**Nuclear fraction compared with whole-cell input in human neural stem cells [1-225 of 4508]**

Human neural stem cells were fractionated, and the nuclear extract was compared with the unfractionated whole-cell input. Proteins higher in the nuclear fraction are concentrated in the nucleus, and those lower are mostly kept out of it. The study used this approach to find cytoskeletal proteins, including MAP1B, in the nucleus.

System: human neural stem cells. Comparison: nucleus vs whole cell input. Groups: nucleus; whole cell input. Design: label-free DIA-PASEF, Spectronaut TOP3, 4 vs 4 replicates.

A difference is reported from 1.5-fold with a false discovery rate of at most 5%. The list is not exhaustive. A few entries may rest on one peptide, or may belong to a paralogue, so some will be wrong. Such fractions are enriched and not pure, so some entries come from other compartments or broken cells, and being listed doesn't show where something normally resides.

Of 9718 proteins tested, 2125 were higher and 2383 lower in “nucleus” than in “whole cell input”.

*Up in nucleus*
* MBD6 – Methyl-CpG-binding domain protein 6 | 79×, 3/3 agree
* MACROH2A2 – Core histone macro-H2A.2 | 43×, 4/4 agree
* MACROH2A1 – Core histone macro-H2A.1 | 39×, 4/4 agree
* RSF1 – Remodeling and spacing factor 1 | 33×, 4/4 agree
* PHF14 – PHD finger protein 14 | 29×, 4/4 agree
* TOP2A – DNA topoisomerase 2-alpha | 23×, 4/4 agree
* PSIP1 – PC4 and SFRS1-interacting protein | 21×, 4/4 agree
* HMGA2 – High mobility group protein HMGI-C | 21×, 4/4 agree
* TOP2B – DNA topoisomerase 2-beta | 19×, 4/4 agree
* MDC1 – Mediator of DNA damage checkpoint protein 1 | 17×, 4/4 agree
* HDGFL3 – Hepatoma-derived growth factor-related protein 3 | 17×, 4/4 agree
* MECP2 – Methyl-CpG-binding protein 2 | 17×, 4/4 agree
* ANKRA2 – Ankyrin repeat family A protein 2 | 16×, 4/4 agree
* BAZ1A – Bromodomain adjacent to zinc finger domain protein 1A | 16×, 4/4 agree
* PHIP – PH-interacting protein | 16×, 4/4 agree
* SUPT16H – FACT complex subunit SPT16 | 16×, 4/4 agree
* ZNF362 – Zinc finger protein 362 | 15×, 4/4 agree
* HMG20A – High mobility group protein 20A | 15×, 4/4 agree
* ZNF384 – Zinc finger protein 384 | 15×, 4/4 agree
* ZNF280C – Zinc finger protein 280C | 15×, 4/4 agree
* NSD3 – Histone-lysine N-methyltransferase NSD3 | 14×, 4/4 agree
* BAZ2A – Bromodomain adjacent to zinc finger domain protein 2A | 14×, 4/4 agree
* BAZ1B – Tyrosine-protein kinase BAZ1B | 14×, 4/4 agree
* JADE1 – Protein Jade-1 | 13×, 4/4 agree
* ZMYND11 – Zinc finger MYND domain-containing protein 11 | 13×, 4/4 agree
* HMGN1 – Non-histone chromosomal protein HMG-14 | 13×, 4/4 agree
* HMGA1 – High mobility group protein HMG-I/HMG-Y | 13×, 4/4 agree
* CENPV – Centromere protein V | 13×, 4/4 agree
* HMGN3 – High mobility group nucleosome-binding domain-containing protein 3 | 12×, 4/4 agree
* H2AX – Histone H2AX | 12×, 4/4 agree
* EMILIN1 – EMILIN-1 | 12×, 4/4 agree
* CECR2 – Chromatin remodeling regulator CECR2 | 12×, 4/4 agree
* FN1 – Fibronectin | 12×, 4/4 agree
* H3C15 – Histone H3.2 | 12×, 4/4 agree
* KHDRBS3 – KH domain-containing, RNA-binding, signal transduction-associated protein 3 | 11×, 4/4 agree
* BRD3 – Bromodomain-containing protein 3 | 11×, 4/4 agree
* CHAF1A – Chromatin assembly factor 1 subunit A | 11×, 4/4 agree
* DNMT3B – DNA (cytosine-5)-methyltransferase 3B | 11×, 4/4 agree
* RALY – RNA-binding protein Raly | 11×, 4/4 agree
* SRCAP – Helicase SRCAP | 10×, 4/4 agree
* BRD1 – Bromodomain-containing protein 1 | 10×, 4/4 agree
* SMARCA1 – SWI/SNF-related matrix-associated actin-dependent regulator of chromatin subfamily A member 1 | 10×, 4/4 agree
* KDM1B – Lysine-specific histone demethylase 2 | 10×, 4/4 agree
* TOP1 – DNA topoisomerase 1 | 10×, 4/4 agree
* SSRP1 – FACT complex subunit SSRP1 | 10×, 4/4 agree
* HMGN2 – Non-histone chromosomal protein HMG-17 | 10×, 4/4 agree
* ACIN1 – Apoptotic chromatin condensation inducer in the nucleus | 9.9×, 4/4 agree
* BPTF – Nucleosome-remodeling factor subunit BPTF | 9.8×, 4/4 agree
* ZNF428 – Zinc finger protein 428 | 9.8×, 4/4 agree
* H2BC26 – Histone H2B type 3-B | 9.5×, 4/4 agree
* UBTF – Nucleolar transcription factor 1 | 9.4×, 4/4 agree
* CHD7 – Chromodomain-helicase-DNA-binding protein 7 | 9.2×, 4/4 agree
* HMGN4 – High mobility group nucleosome-binding domain-containing protein 4 | 8.9×, 4/4 agree
* SMARCA5 – SWI/SNF-related matrix-associated actin-dependent regulator of chromatin subfamily A member 5 | 8.9×, 4/4 agree
* DNMT3A – DNA (cytosine-5)-methyltransferase 3A | 8.8×, 4/4 agree
* AHCTF1 – Protein ELYS | 8.8×, 4/4 agree
* RHOBTB1 – Rho-related BTB domain-containing protein 1 | 8.8×, 2/2 agree
* KAT7 – Histone acetyltransferase KAT7 | 8.8×, 4/4 agree
* RAI1 – Retinoic acid-induced protein 1 | 8.8×, 4/4 agree
* VRK1 – Serine/threonine-protein kinase VRK1 | 8.7×, 4/4 agree
* SAFB2 – Scaffold attachment factor B2 | 8.3×, 4/4 agree
* BAZ2B – Bromodomain adjacent to zinc finger domain protein 2B | 8.3×, 4/4 agree
* SPEN – Msx2-interacting protein | 8.2×, 4/4 agree
* SP3 – Transcription factor Sp3 | 8.2×, 4/4 agree
* XPC – DNA repair protein complementing XP-C cells | 8.1×, 4/4 agree
* BRPF3 – Bromodomain and PHD finger-containing protein 3 | 8.1×, 4/4 agree
* WDR43 – WD repeat-containing protein 43 | 8.1×, 4/4 agree
* WDR46 – WD repeat-containing protein 46 | 8.1×, 4/4 agree
* MFAP2 – Microfibrillar-associated protein 2 | 7.9×, 4/4 agree
* PWP2 – Periodic tryptophan protein 2 homolog | 7.9×, 4/4 agree
* INCENP – Inner centromere protein | 7.8×, 4/4 agree

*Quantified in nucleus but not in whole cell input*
* ZNF471 – Zinc finger protein 471 | 4/4 replicates
* RFLNA – Refilin-A | 4/4 replicates
* TBRG1 – Transforming growth factor beta regulator 1 | 4/4 replicates
* KMT5A – N-lysine methyltransferase KMT5A | 4/4 replicates
* SUV39H1 – Histone-lysine N-methyltransferase SUV39H1 | 4/4 replicates
* MBD2 – Methyl-CpG-binding domain protein 2 | 4/4 replicates
* CEBPB – CCAAT/enhancer-binding protein beta | 4/4 replicates
* ZNF821 – Zinc finger protein 821 | 4/4 replicates
* DBP – D site-binding protein | 4/4 replicates
* DISP1 – Protein dispatched homolog 1 | 4/4 replicates
* LEFTY1 – Left-right determination factor 1 | 4/4 replicates
* MBNL2 – Muscleblind-like protein 2 | 4/4 replicates
* ZBTB7A – Zinc finger and BTB domain-containing protein 7A | 4/4 replicates

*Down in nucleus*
* ZNF814 – Zinc finger protein 814 | 18×, 4/4 agree
* ETNK2 – Ethanolamine kinase 2 | 16×, 2/2 agree
* PLA2G4A – Cytosolic phospholipase A2 | 15×, 3/3 agree
* LHFPL6 – LHFPL tetraspan subfamily member 6 protein | 8.7×, 2/2 agree
* ZNF140 – Zinc finger protein 140 | 8×, 4/4 agree
* KCTD20 – BTB/POZ domain-containing protein KCTD20 | 7.2×, 3/3 agree
* ARRDC3 – Arrestin domain-containing protein 3 | 6.5×, 3/3 agree
* RANBP3 – Ran-binding protein 3 | 6.4×, 4/4 agree
* BLMH – Bleomycin hydrolase | 6.3×, 4/4 agree
* GSR – Glutathione reductase, mitochondrial | 5.9×, 4/4 agree
* PTMS – Parathymosin | 5.6×, 4/4 agree
* GSS – Glutathione synthetase | 5.4×, 4/4 agree
* COG8 – Conserved oligomeric Golgi complex subunit 8 | 5.4×, 4/4 agree
* ME1 – NADP-dependent malic enzyme | 5.3×, 2/2 agree
* ZNF248 – Zinc finger protein 248 | 5.3×, 3/3 agree
* NASP – Nuclear autoantigenic sperm protein | 5.1×, 4/4 agree
* SEC23IP – SEC23-interacting protein | 5×, 4/4 agree
* PRRC1 – Protein PRRC1 | 5×, 4/4 agree
* CAPNS1 – Calpain small subunit 1 | 5×, 4/4 agree
* ALDH9A1 – 4-trimethylaminobutyraldehyde dehydrogenase | 4.9×, 4/4 agree
* PSMA1 – Proteasome subunit alpha type-1 | 4.9×, 4/4 agree
* SRI – Sorcin | 4.8×, 4/4 agree
* GPI – Glucose-6-phosphate isomerase | 4.8×, 4/4 agree
* LAP3 – Cytosol aminopeptidase | 4.8×, 4/4 agree
* PPP4R2 – Serine/threonine-protein phosphatase 4 regulatory subunit 2 | 4.8×, 4/4 agree
* GNPDA1 – Glucosamine-6-phosphate deaminase 1 | 4.7×, 4/4 agree
* SGTA – Small glutamine-rich tetratricopeptide repeat-containing protein alpha | 4.7×, 4/4 agree
* PEBP1 – Phosphatidylethanolamine-binding protein 1 | 4.7×, 4/4 agree
* AARS1 – Alanine--tRNA ligase, cytoplasmic | 4.7×, 4/4 agree
* FDPS – Farnesyl pyrophosphate synthase | 4.7×, 4/4 agree
* NAE1 – NEDD8-activating enzyme E1 regulatory subunit | 4.6×, 4/4 agree
* MIEN1 – Migration and invasion enhancer 1 | 4.6×, 4/4 agree
* PSME1 – Proteasome activator complex subunit 1 | 4.6×, 4/4 agree
* SUOX – Sulfite oxidase, mitochondrial | 4.6×, 4/4 agree
* HADH – Hydroxyacyl-coenzyme A dehydrogenase, mitochondrial | 4.6×, 4/4 agree
* NAMPT – Nicotinamide phosphoribosyltransferase | 4.6×, 4/4 agree
* ECHS1 – Enoyl-CoA hydratase, mitochondrial | 4.5×, 4/4 agree
* HSP90AA4P – Putative heat shock protein HSP 90-alpha A4 | 4.5×, 4/4 agree
* CKB – Creatine kinase B-type | 4.5×, 4/4 agree
* OTUB1 – Ubiquitin thioesterase OTUB1 | 4.5×, 4/4 agree
* PANK4 – 4'-phosphopantetheine phosphatase | 4.5×, 4/4 agree
* SUCLG1 – Succinate--CoA ligase [ADP/GDP-forming] subunit alpha, mitochondrial | 4.5×, 4/4 agree
* ITPA – Inosine triphosphate pyrophosphatase | 4.5×, 4/4 agree
* CNDP2 – Cytosolic non-specific dipeptidase | 4.4×, 4/4 agree
* SOD2 – Superoxide dismutase [Mn], mitochondrial | 4.4×, 4/4 agree
* NEK9 – Serine/threonine-protein kinase Nek9 | 4.4×, 4/4 agree
* CAD – Multifunctional protein CAD | 4.4×, 4/4 agree
* PSMF1 – Proteasome inhibitor PI31 subunit | 4.4×, 4/4 agree
* WDR11 – WD repeat-containing protein 11 | 4.4×, 4/4 agree
* UGP2 – UTP--glucose-1-phosphate uridylyltransferase | 4.4×, 4/4 agree
* ADSL – Adenylosuccinate lyase | 4.4×, 4/4 agree
* ANKS1B – Ankyrin repeat and sterile alpha motif domain-containing protein 1B | 4.4×, 4/4 agree
* COL1A2 – Collagen alpha-2(I) chain | 4.4×, 4/4 agree
* UGDH – UDP-glucose 6-dehydrogenase | 4.4×, 4/4 agree
* PRPS1 – Ribose-phosphate pyrophosphokinase 1 | 4.4×, 4/4 agree
* RUFY2 – RUN and FYVE domain-containing protein 2 | 4.4×, 4/4 agree
* XPOT – Exportin-T | 4.4×, 4/4 agree
* FAHD2A – Oxaloacetate tautomerase FAHD2A, mitochondrial | 4.4×, 4/4 agree
* VAT1L – Synaptic vesicle membrane protein VAT-1 homolog-like | 4.4×, 4/4 agree
* GLOD4 – Glyoxalase domain-containing protein 4 | 4.3×, 4/4 agree
* DCTPP1 – dCTP pyrophosphatase 1 | 4.3×, 4/4 agree
* AKR1B1 – Aldo-keto reductase family 1 member B1 | 4.3×, 4/4 agree
* GCC2 – GRIP and coiled-coil domain-containing protein 2 | 4.3×, 4/4 agree
* OXCT1 – Succinyl-CoA:3-ketoacid coenzyme A transferase 1, mitochondrial | 4.3×, 4/4 agree
* SERPINB7 – Serpin B7 | 4.3×, 4/4 agree
* CIP2A – Protein CIP2A | 4.3×, 4/4 agree
* ASAP3 – Arf-GAP with SH3 domain, ANK repeat and PH domain-containing protein 3 | 4.3×, 4/4 agree
* PGM3 – Phosphoacetylglucosamine mutase | 4.3×, 4/4 agree
* TFG – Protein TFG | 4.3×, 4/4 agree
* IMPA1 – Inositol monophosphatase 1 | 4.3×, 4/4 agree

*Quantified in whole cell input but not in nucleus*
* PLK4 – Serine/threonine-protein kinase PLK4 | 4/4 replicates
* TMEM44 – Transmembrane protein 44 | 4/4 replicates
* CYP2J2 – Cytochrome P450 2J2 | 4/4 replicates
* EFHC1 – EF-hand domain-containing protein 1 | 4/4 replicates
* APPBP2 – Amyloid protein-binding protein 2 | 4/4 replicates
* SIVA1 – Apoptosis regulatory protein Siva | 4/4 replicates
* PAOX – Peroxisomal N(1)-acetyl-spermine/spermidine oxidase | 4/4 replicates
* DPP8 – Dipeptidyl peptidase 8 | 4/4 replicates
* ABCB5 – ATP-binding cassette sub-family B member 5 | 4/4 replicates
* AKIRIN1 – Akirin-1 | 4/4 replicates
* CCDC34 – Coiled-coil domain-containing protein 34 | 4/4 replicates
* PABIR2 – PABIR family member 2 | 4/4 replicates
* TSC22D4 – TSC22 domain family protein 4 | 4/4 replicates
* DACT3 – Dapper homolog 3 | 4/4 replicates
* CABS1 – Calcium-binding and spermatid-specific protein 1 | 4/4 replicates
* PHYKPL – 5-phosphohydroxy-L-lysine phospho-lyase | 4/4 replicates
* RTL8A – Retrotransposon Gag-like protein 8A | 4/4 replicates
* PYROXD2 – Pyridine nucleotide-disulfide oxidoreductase domain-containing protein 2 | 4/4 replicates
* HNMT – Histamine N-methyltransferase | 4/4 replicates
* EDARADD – Ectodysplasin-A receptor-associated adapter protein | 4/4 replicates
* RUSC2 – AP-4 complex accessory subunit RUSC2 | 4/4 replicates
* TBC1D16 – TBC1 domain family member 16 | 4/4 replicates
* SAMTOR – S-adenosylmethionine sensor upstream of mTORC1 | 4/4 replicates
* CASTOR1 – Cytosolic arginine sensor for mTORC1 subunit 1 | 4/4 replicates
* FEM1A – Protein fem-1 homolog A | 4/4 replicates
* PBLD – Phenazine biosynthesis-like domain-containing protein | 4/4 replicates
* NKIRAS1 – NF-kappa-B inhibitor-interacting Ras-like protein 1 | 4/4 replicates
* DAP – Death-associated protein 1 | 4/4 replicates
* PPP1R37 – Protein phosphatase 1 regulatory subunit 37 | 4/4 replicates
* PGAM2 – Phosphoglycerate mutase 2 | 4/4 replicates
* FAM3A – Protein FAM3A | 4/4 replicates
* AKR1C3 – Aldo-keto reductase family 1 member C3 | 4/4 replicates
* LPIN3 – Phosphatidate phosphatase LPIN3 | 4/4 replicates
* KIAA0513 – Uncharacterized protein KIAA0513 | 4/4 replicates
* VCPKMT – Protein N-lysine methyltransferase METTL21D | 4/4 replicates
* HAAO – 3-hydroxyanthranilate 3,4-dioxygenase | 4/4 replicates
* NACA4P – Putative nascent polypeptide-associated complex subunit alpha-like protein | 4/4 replicates
* ZNF34 – Zinc finger protein 34 | 4/4 replicates
* CGREF1 – Cell growth regulator with EF hand domain protein 1 | 4/4 replicates
* NBEAL1 – Neurobeachin-like protein 1 | 4/4 replicates
* ZNG1B – Zinc-regulated GTPase metalloprotein activator 1B | 4/4 replicates
* TPK1 – Thiamine pyrophosphokinase 1 | 4/4 replicates
* RAD51D – DNA repair protein RAD51 homolog 4 | 4/4 replicates
* HPS1 – BLOC-3 complex member HPS1 | 4/4 replicates
* AP5S1 – AP-5 complex subunit sigma-1 | 4/4 replicates
* FAAP20 – Fanconi anemia core complex-associated protein 20 | 4/4 replicates
* EPM2A – Laforin | 4/4 replicates
* EXD3 – Exonuclease mut-7 homolog | 4/4 replicates
* PRR5 – Proline-rich protein 5 | 4/4 replicates
* HPS4 – BLOC-3 complex member HPS4 | 4/4 replicates
* CDKN3 – Cyclin-dependent kinase inhibitor 3 | 4/4 replicates
* NUDT7 – Peroxisomal coenzyme A diphosphatase NUDT7 | 4/4 replicates
* GALNT9 – Polypeptide N-acetylgalactosaminyltransferase 9 | 4/4 replicates
* COQ4 – Ubiquinone biosynthesis protein COQ4 homolog, mitochondrial | 4/4 replicates
* ATG2A – Autophagy-related protein 2 homolog A | 4/4 replicates
* NFKBIA – NF-kappa-B inhibitor alpha | 4/4 replicates
* SNX16 – Sorting nexin-16 | 4/4 replicates
* DUSP19 – Dual specificity protein phosphatase 19 | 4/4 replicates
* WWC1 – Protein KIBRA | 4/4 replicates
* FSIP1 – Fibrous sheath-interacting protein 1 | 4/4 replicates
* CARD8 – Caspase recruitment domain-containing protein 8 | 4/4 replicates
* MINDY1 – Ubiquitin carboxyl-terminal hydrolase MINDY-1 | 4/4 replicates
* L3HYPDH – Trans-3-hydroxy-L-proline dehydratase | 4/4 replicates
* BORA – Protein aurora borealis | 4/4 replicates
* RELB – Transcription factor RelB | 4/4 replicates
* MAP3K3 – Mitogen-activated protein kinase kinase kinase 3 | 4/4 replicates
* ARFGEF3 – Brefeldin A-inhibited guanine nucleotide-exchange protein 3 | 4/4 replicates
* CALB1 – Calbindin | 4/4 replicates
* NOL3 – Nucleolar protein 3 | 4/4 replicates
* MAPK8IP1 – C-Jun-amino-terminal kinase-interacting protein 1 | 4/4 replicates
* RAB11FIP4 – Rab11 family-interacting protein 4 | 4/4 replicates

The most nucleus-enriched proteins are chromatin-bound factors: macroH2A variants, HMGA and HMGN proteins, topoisomerases 2-alpha and 2-beta, MECP2 and MBD6, and ISWI-associated BAZ1A, BAZ1B and BAZ2A. The depleted side is dominated by cytosolic metabolic enzymes, such as glutathione synthetase and reductase, malic enzyme and glucose-6-phosphate isomerase. Membrane proteins rise slightly in the nuclear fraction, so it likely carries some nuclear envelope or other membranes.